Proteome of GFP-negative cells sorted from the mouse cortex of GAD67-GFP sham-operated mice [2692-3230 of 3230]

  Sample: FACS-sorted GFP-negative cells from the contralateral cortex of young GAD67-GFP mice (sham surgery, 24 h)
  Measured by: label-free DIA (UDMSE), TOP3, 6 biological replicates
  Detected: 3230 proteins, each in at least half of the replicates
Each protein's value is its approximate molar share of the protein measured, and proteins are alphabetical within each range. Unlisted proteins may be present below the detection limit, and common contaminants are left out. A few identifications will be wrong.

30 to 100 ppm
A2m; Abca1; Abca6; Abi3; Acat2; Acot11; Acot9; Acsl5; Actr10; Actr1b; Adar; Adgrg4; Adpgk; Adss2; Afdn; Aff4; Afg3l2; Ago2; Ahctf1; Aip; Akr7a2; Aldh1l2; Alpk3.
Amot; Ap1g1; Ap1m1; Ap3b2; Ap3m1; Apobr; Aqr; Arfgef2; Arhgap23; Arhgap30; Arhgap35; Arhgap5; Arhgef19; Arhgef5; Arid4b; Arid5b; Arl6ip4; Arpc1a; Arpp19; Ash2l; Atat1; Atp10a; Atp10d.
Atp2a3; Atp2c1; Atp6v1f; Atp8a2; Bcor; Bpnt2; Brd3; Bri3bp; Bzw2; Cacna1s; Cage1; Calb2; Camk2b; Camsap2; Capn1; Carhsp1; Carmil1; Cask; Catsperg2; Cbr3; Ccdc124; Ccdc150; Ccdc93.
Cdc23; Cdk5; Cdk6; Cdk9; Celf1; Cend1; Cep120; Cep128; Cep162; Cfap20; Cgnl1; Chd2; Chd9; Chmp2a; Chp1; Cisd2; Ckm; Clasp1; Clic5; Cnpy4; Cnrip1; Cntn1; Cntnap5a.
Col28a1; Col5a1; Col6a6; Cplx1; Crebbp; Cstf2t; Ctps1; Ctps2; Cubn; Cul4b; Cux2; Cwc22; Cwc27; Cyria; Czib; Dcaf8; Dclk2; Ddc; Ddi2; Ddx4; Dennd3; Deup1; Dhx29.
Diaph1; Diaph2; Dicer1; Dlg3; Dnajb4; Dnmt1; Dnttip2; Dock8; Dop1b; Dpysl4; Dpysl5; Drg2; Dzip3; Ears2; Ecpas; Eefsec; Efcab6; Ehd2; Ehd3; Ehmt1; Eif4b; Eif4g3; Eif5a2.
Elavl2; Elavl3; Elmo2; Elp1; Ep300; Epg5; Ephx1; Eps8; Erc1; Ergic3; Espl1; Exd2; Exoc7; Fahd2a; Fam120c; Fam169a; Fanci; Fat2; Fdxr; Fmnl3; Frmd4a; Frmd7; Fry.
Ftl1; Fto; Gabpa; Galnt2; Gcdh; Gdap1l1; Gipc1; Gle1; Gna11; Gnal; Golga5; Gpd1; Gphn; Gsk3b; Gstm2; Gstm3; Gtf2e1; Gtf3c4; H2-K1; Habp4; Hat1; Hbb-y; Hmcn1.
Hmgn5; Hpf1; Hsbp1; Htra2; Igfn1; Inpp1; Inppl1; Ints1; Jmjd1c; Kgd4; Kif15; Kif1a; Klc4; Kmt2b; Kpna1; Lad1; Lamtor2; Lancl2; Las1l; Limch1; Lims1; Lpp; Lrrc40.
Lrrfip1; Lrrfip2; Ltn1; Ly75; Lztr1; Magi3; Map1s; Map2k6; Map4k5; Map7; Mapk8ip3; Marf1; Mark3; Mavs; Mcm5; Mcrip1; Mcts1; Med4; Mob4; Mpdz; Mpo; Mpst; Mrpl12.
Mrpl39; Mrpl40; Mrto4; Mta3; Mtcl2; Mtx1; Mycbp; Myh6; Myo6; Naa30; Naaa; Naip6; Napb; Nat10; Ncam1; Ncapd2; Ndrg3; Ndufa12; Nebl; Nefl; Nelfe; Nemf; Nfu1.
Ninl; Nlrp4e; Nlrx1; Nol6; Nop16; Nop2; Nosip; Nova1; Npr2; Nr2f6; Nrdc; Nudt10; Nup188; Nup37; Nxpe4; Ogt; Omp; Os9; Osbpl1a; Pafah1b2; Pafah1b3; Palmd; Pals1.
Parva; Pbdc1; Pcp4l1; Pdcd4; Pdia5; Pes1; Pgam5; Phax; Piezo2; Pkp1; Pld1; Plxna3; Plxna4; Pmfbp1; Pmpcb; Pold1; Polr1a; Ppfia2; Ppfia3; Ppie; Ppil2; Ppm1a; Ppm1l.
Ppp1r12b; Ppp1r14b; Prorsd1; Psph; Ptges3; Ptprj; Pycr1; Pyhin1; Pym1; Rab37; Rab3b; Rab3c; Rab3gap1; Rabgap1; Ranbp6; Rap1gap; Rap2a; Rassf2; Rassf8; Rbfox2; Rbm4; Rbm4b; Rbpms.
Rfc1; Rgs12; Rhot1; Rilpl1; Rmdn1; Rnf214; Ros1; Rp1; Rp2; Rpa1; Rps6ka2; Rps6ka3; Rrs1; Rtf1; Rtf2; Rttn; Rufy3; S100a8; Samd9l; Scamp1; Sdk2; Sec23ip; Sec63.
Senp7; Septin6; Serpinb1a; Setd2; Setd3; Setd5; Sfmbt2; Sfr1; Sh3gl2; Sh3glb2; Shroom4; Sipa1; Sipa1l2; Sipa1l3; Slc25a13; Slc25a22; Slc27a4; Slc29a3; Slc4a1; Smarcad1; Smarcd3; Smc4; Snap25.
Snca; Sncb; Snx17; Sox10; Spag5; Spock2; Srgap1; Srpk2; Stab1; Stag3; Stam; Steep1; Stfa1; Stk26; Stk3; Stk4; Stn1; Strbp; Strn; Syn1; Syn2; Sypl1; Szt2.
Tagln; Taok2; Tasor2; Tbc1d1; Tbc1d9b; Tdrp; Tecpr1; Tenm3; Terf2; Tgs1; Thoc7; Tiprl; Tlr3; Tm9sf4; Tmem106b; Tmem115; Tmem30a; Tnpo2; Tom1; Tomm20; Tor1b; Trappc4; Trim2.
Trio; Trmt2a; Trpm6; Ttc38; Txlna; Txnrd1; Uba1y; Uba6; Ube2e3; Ubl4a; Ubqln1; Ubxn7; Utp18; Utp6; Vav3; Vps11; Vps25; Vps33a; Vps33b; Vps39; Vps45; Vsnl1; Vti1b.
Washc1; Wdr12; Wdr3; Wdr81; Wdr82; Wnk1; Wwc2; Xab2; Xrn1; Yes1; Zbtb20; Zc3h15; Zfhx3; Zmiz2; Znf830.

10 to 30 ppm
Add2; Ampd2; Anks1a; Arg1; Arhgef9; Arxes1; B4galnt3; Cdan1; Cdk1; Cdk13; Cdk3; Cep112; Cfap74; Cgn.
Chil4; Cnnm1; Cpd; Cul7; Cyp2j5; Dclk1; Dcxr; Dhx30; Dnajb7; Dpy30; Exoc3; Fbxo7; Fnbp1l; Gamt.
Gapdhs; Gigyf1; Gls; Gna12; Gnl3; Gsdma2; Gstm6; Hras; Ina; Ints5; Ksr1; Lig1; Lyz1; Map3k15.
Mmp9; Mospd2; Ncor1; Ndst4; Ngef; Osbpl8; Otof; Pak3; Pdcl; Pik3c3; Pik3cg; Plxnb1; Pof1b; Pou3f2.
Praf2; Prpf40b; Prrc2a; Rcor3; Rpl22l1; Rps15; S100a14; Scn1a; Scn9a; Septin4; Smc1b; St14; Syngap1; Tanc2.
Tbc1d8b; Tia1; Trmu; Tubal3; Ube2q2; Unc13a; Utp3; Vav2; Washc5; Wnk3; Wwc1; Zfhx4.

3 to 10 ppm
Fam184b; Mia2; Phrf1; Pik3r2; Xpo5.